# At5g03345 Membrane magnesium transporter, Arabidopsis thaliana

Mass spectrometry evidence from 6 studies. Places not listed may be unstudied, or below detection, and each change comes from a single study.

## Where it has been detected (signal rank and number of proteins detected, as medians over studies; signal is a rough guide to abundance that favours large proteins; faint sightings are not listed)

seed	rank 1900 of 7800 (1 study)
whole plant	rank 2400 of 7700 (2 studies, 2300 to 2600)
root	rank 2600 of 5700 (2 studies, 2200 to 3000)

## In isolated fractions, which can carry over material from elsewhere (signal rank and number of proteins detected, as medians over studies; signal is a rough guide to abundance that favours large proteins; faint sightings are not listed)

root, plasma membrane	rank 1300 of 4800 (1 study)